# Homo sapiens CIAO2B (Cytosolic iron-sulfur assembly component 2B) (entries 1 to 261 of 522)

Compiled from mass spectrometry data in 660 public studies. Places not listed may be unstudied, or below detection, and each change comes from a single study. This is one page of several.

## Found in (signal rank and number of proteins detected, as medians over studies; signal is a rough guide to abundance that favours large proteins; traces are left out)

  VL-17A cells [#600 of 6100 (1 study)]
  MD55A3 cells [#990 of 7700 (1 study)]
  blastocyst [#900 of 5800 (1 study)]
  lymphoma cell lines [#1400 of 9100 (1 study)]
  lentoid bodies [#1300 of 8700 (1 study)]
  germinal vesicle oocytes [#1200 of 6000 (1 study)]
  HMEC-1 cells [#920 of 3300 (1 study)]
  HCT-15 cells [#1300 of 5900 (2 studies, 640 to 1900)]
  H4 cells [#1300 of 5100 (1 study)]
  aortic smooth muscle cells [#1300 of 5300 (1 study)]
  SK-N-BE(2)-C cells [#1200 of 4700 (1 study)]
  OV81.2 cells [#1500 of 7200 (1 study)]
  EGI-1 cells [#1400 of 5800 (1 study)]
  UM-UC-3 cells [#1300 of 5200 (1 study)]
  2-cell embryo [#1500 of 6100 (1 study)]
  cardiac endothelial cells [#1700 of 8400 (1 study)]
  143B cells [#1300 of 4500 (1 study)]
  pluripotent stem cells [#1500 of 5600 (1 study)]
  SK-MEL-28 cells [#2100 of 11000 (1 study)]
  iPSC-derived myoblasts [#1500 of 5700 (1 study)]
  lung endothelial cells [#1900 of 8500 (1 study)]
  ChiPS4 cells [#1300 of 3900 (1 study)]
  OPM-2 cells [#1800 of 8100 (1 study)]
  cultured adipocytes [#1600 of 6000 (1 study)]
  aortic endothelial cells [#1900 of 8600 (1 study)]
  skin organoid epidermis [#1800 of 7100 (1 study)]
  QBI-293 cells [#1800 of 7000 (1 study)]
  endothelial colony forming cells [#1900 of 8300 (1 study)]
  hTERT RPE-1 cells [#1800 of 7100 (3 studies, 1400 to 4700)]
  MelJuSo cells [#1700 of 6700 (1 study)]
  kidney endothelial cells [#2000 of 8500 (1 study)]
  liver endothelial cells [#2000 of 8400 (1 study)]
  melanoma tumor [#1100 of 2700 (1 study)]
  blood outgrowth endothelial cells [#2000 of 8300 (1 study)]
  EBC-1 cells [#1600 of 5000 (2 studies, 1200 to 1900)]
  RKO cells [#1700 of 5900 (3 studies, 1300 to 2200)]
  dental pulp stem cells [#1500 of 4400 (1 study)]
  SK-MEL-2 cells [#1800 of 6600 (1 study)]
  A549-ACE2 cells (Homo sapiens with Severe acute respiratory syndrome-related coronavirus) [#1700 of 5700 (1 study)]
  MOLM-13 cells [#1600 of 4800 (4 studies, 530 to 3100)]
  brain endothelial cells [#2100 of 8500 (1 study)]
  Huh7 cells [#2000 of 7600 (7 studies, 990 to 4600)]
  H1299 cells [#1800 of 5900 (2 studies, 1600 to 2000)]
  T24 cells [#1800 of 6100 (2 studies, 740 to 3000)]
  jejunal enteroids [#2000 of 6700 (1 study)]
  DU145 cells [#1900 of 6200 (2 studies, 1800 to 2000)]
  pancreatic islets [#2000 of 6900 (1 study)]
  H1975 cells [#1300 of 3000 (1 study)]
  BT40 cells [#1600 of 4600 (1 study)]
  MEG-01 cells [#2100 of 7300 (2 studies, 2000 to 2200)]
  BEAS-2B cells [#1200 of 2500 (1 study)]
  1321N1 cells [#2600 of 11000 (1 study)]
  Panc-1 cells [#2000 of 6600 (5 studies, 1400 to 3100)]
  BeWo b30 cells [#1600 of 4000 (1 study)]
  HK-2 cells [#1700 of 4600 (2 studies, 1600 to 1800)]
  LP-1 cells [#2300 of 8100 (1 study)]
  ERα-CALUX cells [#1700 of 4700 (1 study)]
  LM3 cells [#1800 of 5300 (1 study)]
  A549-ACE2 cells (Homo sapiens with Severe acute respiratory syndrome coronavirus 2) [#1900 of 5400 (2 studies, 1700 to 2000)]
  astrocytes [#1400 of 3200 (2 studies, 1300 to 1500)]
  HSC-6 cells [#1500 of 3200 (1 study)]
  HT-29 cells [#2300 of 8300 (4 studies, 1800 to 3400)]
  A549-ACE2 cells [#1900 of 5400 (2 studies, 1800 to 2000)]
  451Lu cells [#1600 of 4000 (1 study)]
  A431/CCKBR cells [#1600 of 3500 (1 study)]
  OE33 cells [#1900 of 5500 (1 study)]
  A1847 cells [#1800 of 4400 (1 study)]
  medulloblastoma tumor [#2400 of 8300 (1 study)]
  melanoma cells [#2300 of 7400 (1 study)]
  iPSC-derived cardiomyocytes [#2100 of 6400 (4 studies, 81 to 3100)]
  U-87 MG cells [#2300 of 7400 (3 studies, 1300 to 4600)]
  T-47D cells [#1900 of 4700 (2 studies, 1600 to 2100)]
  Caki-1 cells [#1600 of 3400 (1 study)]
  HCT116 cells [#2000 of 5400 (26 studies, middle half 1700 to 2600)]
  HL-60 cells [#2100 of 5500 (4 studies, 710 to 3500)]
  leukemic stem/progenitor cells [#2400 of 7800 (1 study)]
  organotypic epidermis [#2300 of 6700 (1 study)]
  lung adenocarcinoma cells [#2300 of 7100 (2 studies, 1800 to 2900)]
  induced pluripotent stem cells [#2500 of 7700 (10 studies, middle half 2000 to 2600)]
  SQ20B cells [#1600 of 3200 (1 study)]
  mobilized peripheral blood CD34+ cells [#2600 of 8300 (1 study)]
  jejunal mucosa [#2200 of 6400 (1 study)]
  Expi293F cells [#1600 of 3400 (1 study)]
  middle temporal gyrus [#1600 of 3200 (1 study)]
  dermal fibroblasts [#2200 of 6300 (2 studies, 2200 to 2300)]
  hESC-derived organoids [#2400 of 7200 (1 study)]
  trophoblast stem cells [#2000 of 5200 (2 studies, 1900 to 2100)]
  ECRF24 cells [#1600 of 3300 (1 study)]
  LN-18 cells [#1400 of 2300 (1 study)]
  H1688 cells [#1300 of 2200 (1 study)]
  SaOS-2 cells [#2100 of 5400 (2 studies, 1100 to 3200)]
  Kasumi-1 cells [#1900 of 4500 (2 studies, 1800 to 2000)]
  epidermis [#1400 of 2400 (2 studies, 1100 to 1700)]
  SUP-T1 cells [#1500 of 2700 (2 studies, 980 to 2000)]
  LS174T cells [#1700 of 3500 (1 study)]
  HBEC3-KT cells [#2000 of 4600 (1 study)]
  H9 embryonic stem cells [#2000 of 4600 (1 study)]
  iPSC-derived macrophages [#2300 of 6400 (2 studies, 2000 to 2700)]
  HepAD38 cells [#1900 of 4400 (1 study)]
  sperm [#2400 of 6800 (2 studies)]
  HCA2 fibroblasts [#1300 of 2000 (1 study)]
  A2780 cells [#2500 of 7300 (3 studies, 2400 to 2600)]
  MAST109 cells [#2700 of 8700 (1 study)]
  LS180 cells [#3100 of 11000 (1 study)]
  NCI-H2030 cells [#2200 of 5600 (2 studies, 1900 to 2500)]
  HaCaT cells [#2700 of 8400 (3 studies, 2300 to 3200)]
  coronary artery endothelial cells [#2000 of 4800 (2 studies, 1000 to 3100)]
  Ramos cells [#2400 of 6600 (3 studies, 2000 to 2700)]
  cultured cancer cells [#2700 of 8300 (1 study)]
  ACHN cells [#1700 of 3400 (1 study)]
  sensorimotor cortex [#1700 of 3200 (1 study)]
  iPSC-derived midbrain dopaminergic neurons [#2400 of 6800 (2 studies, 2200 to 2700)]
  T cells [#1600 of 3000 (3 studies, 1500 to 2100)]
  stem cell-derived islets [#2000 of 4700 (1 study)]
  neutrophils [#2100 of 5000 (1 study)]
  umbilical vein endothelial cells [#2300 of 5900 (3 studies, 840 to 3400)]
  HEK293 cells [#2300 of 6100 (37 studies, middle half 2000 to 3600)]
  RPE1 cells [#1700 of 3000 (3 studies, 1500 to 1800)]
  NCI-H23 cells [#2300 of 6100 (2 studies, 1500 to 3200)]
  HT-1080 cells [#2500 of 6600 (4 studies, 1500 to 3700)]
  HUVEC [#2600 of 7500 (4 studies, 2000 to 3000)]
  SW480 cells [#2600 of 7500 (4 studies, 1400 to 3400)]
  prostate cancer cells [#3000 of 9600 (1 study)]
  AML cells [#2500 of 6600 (1 study)]
  A375R cells [#2300 of 5600 (1 study)]
  Mast97 cells [#2900 of 8700 (1 study)]
  induced neurons [#2500 of 6700 (4 studies, 2100 to 4100)]
  MO3.13 cells [#1400 of 2000 (1 study)]
  U2OS cells [#2500 of 6500 (12 studies, middle half 1800 to 3400)]
  DLD-1 cells [#2000 of 4200 (6 studies, 1600 to 3000)]
  OVCAR-3 cells [#2900 of 8700 (2 studies, 2700 to 3200)]
  SCaBER cells [#2300 of 5400 (1 study)]
  iPSC-derived cardiomyocyte differentiation culture [#2100 of 4400 (1 study)]
  SCC-25 cells [#1800 of 3300 (1 study)]
  memory T cells [#2400 of 5500 (1 study)]
  MCF7-TR cells [#1800 of 3100 (1 study)]
  HGEK-16 gingival keratinocytes [#1800 of 3100 (1 study)]
  JSQ-3 cells [#1800 of 3300 (1 study)]
  monocytes [#1900 of 3400 (2 studies, 1700 to 2100)]
  HEK293T cells [#2400 of 5600 (32 studies, middle half 1900 to 3100)]
  H460 cells [#1800 of 3000 (1 study)]
  KG-1a cells [#2500 of 6000 (1 study)]
  HPNE cells [#2300 of 4900 (1 study)]
  medulloblastoma [#2800 of 7700 (2 studies, 2400 to 3300)]
  PANC-1 and stellate cell co-culture [#1500 of 2200 (1 study)]
  OCI cells [#1700 of 2900 (1 study)]
  SU-DIPGXIII cells [#1700 of 2600 (1 study)]
  cerebral cortex [#2400 of 5500 (1 study)]
  PEER cells [#1900 of 3400 (1 study)]
  keratinocytes [#2100 of 4200 (5 studies, 1400 to 3200)]
  lung microvascular endothelial cells [#2200 of 4600 (1 study)]
  NT2-D1 cells [#2300 of 4800 (1 study)]
  Jurkat cells [#2600 of 6200 (15 studies, middle half 2000 to 3500)]
  NB4 cells [#2300 of 4900 (2 studies, 2200 to 2400)]
  HPAF-II cells [#1900 of 3400 (2 studies, 1300 to 2600)]
  motor cortex [#1800 of 3000 (1 study)]
  PC-3 cells [#2700 of 6900 (7 studies, 2200 to 6000)]
  Caki-2 cells [#1900 of 3300 (1 study)]
  teratoma [#1900 of 3400 (1 study)]
  bronchial epithelial cells [#2200 of 4600 (2 studies, 2200 to 2300)]
  alveolar type 2 epithelial cells [#1700 of 2600 (1 study)]
  monocyte-derived macrophages [#2500 of 5700 (4 studies, 2300 to 3400)]
  UT-7 cells [#2600 of 5900 (1 study)]
  bronchial epithelial cells (Homo sapiens with Severe acute respiratory syndrome coronavirus 2) [#2500 of 5400 (1 study)]
  bronchial epithelial cells (Homo sapiens with Severe acute respiratory syndrome-related coronavirus) [#2500 of 5400 (1 study)]
  MCF-7 cells [#2700 of 6400 (16 studies, middle half 1600 to 3200)]
  HUVEC-CS cells [#2600 of 5900 (1 study)]
  SUM159PT cells [#2500 of 5400 (2 studies, 2400 to 2500)]
  A375 cells [#2600 of 6100 (9 studies, middle half 2200 to 3200)]
  OCI-AML5 cells [#2600 of 5900 (1 study)]
  HEK293T cells (Homo sapiens with Severe acute respiratory syndrome coronavirus 2) [#2400 of 5200 (1 study)]
  RPTEC/TERT1 cells [#2000 of 3300 (2 studies, 1800 to 2100)]
  HepG2 cells [#2600 of 6000 (18 studies, middle half 2300 to 3200)]
  brain microvascular endothelial cells [#2500 of 5300 (3 studies, 2300 to 2500)]
  HMy2.C1R cells [#3000 of 7700 (1 study)]
  iPSC-derived podocytes [#2000 of 3400 (1 study)]
  JeKo-1 cells [#2600 of 5500 (1 study)]
  pancreas [#2500 of 5400 (2 studies, 1300 to 3700)]
  DKFZ-BT40 cells [#2600 of 5600 (1 study)]
  CHLA-266 cells [#1800 of 2700 (1 study)]
  macrophages [#2200 of 3900 (1 study)]
  Caco-2 cells (Homo sapiens with Severe acute respiratory syndrome coronavirus 2) [#2400 of 4700 (2 studies, 2200 to 2500)]
  colon organoids [#3000 of 7500 (1 study)]
  epidermis of skin equivalent [#2100 of 3700 (1 study)]
  CCRF-CEM cells [#2100 of 3600 (1 study)]
  exocrine pancreas [#2600 of 5800 (2 studies, 2600 to 2700)]
  THP-1 cells [#2700 of 6000 (5 studies, 610 to 3400)]
  glioblastoma cells [#3000 of 7200 (3 studies, 1800 to 4100)]
  SK-MEL-147 cells [#3100 of 8000 (1 study)]
  OCI-AML3 cells [#2200 of 4100 (3 studies, 1300 to 2900)]
  WPMY-1 cells [#1900 of 3100 (1 study)]
  KG-1 cells [#2700 of 6000 (1 study)]
  RCC4 cells [#2800 of 6300 (1 study)]
  MDA-MB-231 cells [#2300 of 4100 (24 studies, middle half 1800 to 2800)]
  U937 cells [#2500 of 4900 (5 studies, 2200 to 3400)]
  DKFZ-BT66 cells [#2700 of 5700 (1 study)]
  MOLT-16 cells [#2000 of 3400 (1 study)]
  N/TERT keratinocytes [#2400 of 4700 (1 study)]
  KCNR cells [#3300 of 8700 (1 study)]
  patient-derived glioblastoma cells [#2300 of 4100 (1 study)]
  KGN cells [#2300 of 4100 (3 studies, 1800 to 2500)]
  MUTZ-3 cells [#2300 of 4200 (1 study)]
  pluripotent stem cell-derived neurons [#2300 of 4100 (1 study)]
  myoblasts [#2100 of 3400 (1 study)]
  skin fibroblasts [#2400 of 4500 (2 studies, 1800 to 3100)]
  SK-N-SH cells (Homo sapiens with Japanese encephalitis virus) [#2100 of 3200 (1 study)]
  MM1 cells [#2700 of 5600 (6 studies, 1500 to 4200)]
  Mono-Mac-6 cells [#2800 of 6000 (1 study)]
  SET-2 cells [#2800 of 5900 (1 study)]
  HGEK-16 gingival keratinocytes (Homo sapiens with Aggregatibacter aphrophilus) [#2100 of 3300 (1 study)]
  iPS cells [#2300 of 3800 (4 studies, 2000 to 3100)]
  SK-N-SH cells [#2100 of 3300 (1 study)]
  MV4-11 cells [#3000 of 6700 (4 studies, 1100 to 3200)]
  SK-N-SH cells (Homo sapiens with West Nile virus) [#2100 of 3200 (1 study)]
  myoblasts (Homo sapiens with Zika virus) [#2100 of 3300 (1 study)]
  neural progenitor cells [#3200 of 7500 (2 studies, 3100 to 3200)]
  kidney organoids [#2200 of 3500 (1 study)]
  BJ-5ta cells [#3000 of 6400 (1 study)]
  MCF10A cells [#3100 of 6800 (4 studies, 2100 to 3800)]
  A549 cells (Homo sapiens with Severe acute respiratory syndrome coronavirus 2) [#2500 of 4500 (3 studies, 2000 to 3900)]
  iPSC-derived astrocytes (Homo sapiens with JC polyomavirus) [#3200 of 7600 (1 study)]
  ALL-SIL cells [#2100 of 3300 (1 study)]
  OCI-AML2 cells [#2700 of 5200 (2 studies, 2600 to 2700)]
  BT-474 cells [#3300 of 8000 (2 studies, 2900 to 3700)]
  SK-N-BE(2) cells [#3000 of 6600 (2 studies, 2200 to 3800)]
  U251 cells [#2500 of 4500 (2 studies, 2400 to 2600)]
  naive pluripotent stem cells [#2400 of 4300 (1 study)]
  A549 cells (Homo sapiens with Influenza A virus) [#3100 of 7100 (4 studies, 2500 to 4800)]
  AMO-1 cells [#2700 of 5300 (1 study)]
  KARPAS-45 cells [#2200 of 3400 (1 study)]
  PL-21 cells [#2800 of 5700 (1 study)]
  SK-HEP-1 cells [#2300 of 3600 (1 study)]
  skeletal muscle myotubes [#2100 of 3300 (1 study)]
  CaOV3 cells [#2700 of 5000 (1 study)]
  mature monocyte-derived dendritic cells (Homo sapiens with human herpesvirus 1) [#2300 of 3800 (1 study)]
  PLB-985 cells [#2900 of 5900 (1 study)]
  A-498 cells [#2800 of 5300 (2 studies, 2000 to 3500)]
  COR-L24 cells [#3500 of 8500 (1 study)]
  enteroids [#3000 of 6300 (1 study)]
  U1 cells (Homo sapiens with Human immunodeficiency virus 1) [#3000 of 6400 (1 study)]
  cardiac microtissue [#2200 of 3300 (1 study)]
  HCC1937 cells [#2400 of 4100 (1 study)]
  esophagus [#2200 of 3400 (1 study)]
  T-ALL cells [#3300 of 7500 (1 study)]
  HFF-1 cells [#2800 of 5400 (3 studies, 2600 to 3400)]
  SIG-M5 cells [#2900 of 5800 (1 study)]
  SKM-1 cells [#3000 of 6000 (1 study)]
  HEK293 Flp-In cells [#3500 of 8400 (1 study)]
  hepatocytes [#2400 of 4100 (1 study)]
  C3A cells [#2300 of 3400 (1 study)]
  SH-SY5Y cells [#3300 of 7300 (8 studies, middle half 2800 to 4100)]
  Huh7 xenograft tumor (Homo sapiens with Mus musculus) [#2600 of 4400 (1 study)]
  HPB-ALL cells [#2200 of 3200 (1 study)]
  LOUCY cells [#2300 of 3600 (1 study)]
  H4 neuroglioma cells [#2300 of 3500 (1 study)]
  liver sinusoidal endothelial cells [#3200 of 6800 (1 study)]
  CD8+ CAR-T cells [#3100 of 6400 (1 study)]
  luminal progenitor cells [#3000 of 5800 (1 study)]
  A549 cells [#3200 of 6500 (17 studies, middle half 2500 to 3800)]
  endothelial cells [#2600 of 4300 (1 study)]
  OVCAR-8 cells [#3000 of 6000 (1 study)]